**Zn72D (Zinc-finger protein at 72D, isoform B) in Drosophila melanogaster**

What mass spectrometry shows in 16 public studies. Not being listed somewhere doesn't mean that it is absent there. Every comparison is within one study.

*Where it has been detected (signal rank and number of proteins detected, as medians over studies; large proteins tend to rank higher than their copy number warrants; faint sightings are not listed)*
head; rank 1300 of 5300 (3 studies, 1200 to 1900)
prepupa; rank 1600 of 6900 (1 study)
S2R+ cells; rank 1200 of 4200 (1 study)
S2 cells; rank 940 of 1400 (1 study)
embryo; rank 1000 of 1600 (1 study)
testis; rank 2000 of 5700 (1 study)
whole body; rank 2200 of 4900 (2 studies, 1700 to 2700)
larva; rank 2300 of 5100 (2 studies, 1600 to 3000)

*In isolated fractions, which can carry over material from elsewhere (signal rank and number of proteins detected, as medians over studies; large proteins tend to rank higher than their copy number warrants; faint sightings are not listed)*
embryo, nucleus; rank 540 of 3600 (1 study)
Kc167 cells, nucleus; rank 940 of 3600 (1 study)

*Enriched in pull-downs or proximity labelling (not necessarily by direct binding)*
anti-protein A pull-downs from cryo-milled Drosophila melanogaster embryos; NTAP-Ph pull-down vs mock pull-down: 3× (n=3)
NeutrAvidin pull-downs of biotinylated proteins from fat body of Drosophila melanogaster larvae 6 h after wing imaginal disc ablation; cytosolic V5-TurboID vs lacZ without TurboID: quantified only in cytosolic V5-TurboID (n=3)
NeutrAvidin pull-downs of biotinylated proteins from fat body of non-ablated Drosophila melanogaster larvae, sampled at the 0 h time point; cytosolic V5-TurboID vs lacZ without TurboID: 18× (n=3)
nucleic acid affinity pull-downs from lysates of Drosophila melanogaster S2 cells; poly(I:C) vs poly(C): 5.5× (n=4)
nucleic acid affinity pull-downs from lysates of Drosophila melanogaster S2 cells; poly(A:U) vs poly(U): 4.7× (n=3)

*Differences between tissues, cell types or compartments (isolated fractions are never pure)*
Drosophila melanogaster; jump muscle vs flight muscle: 1.5× higher (n=2)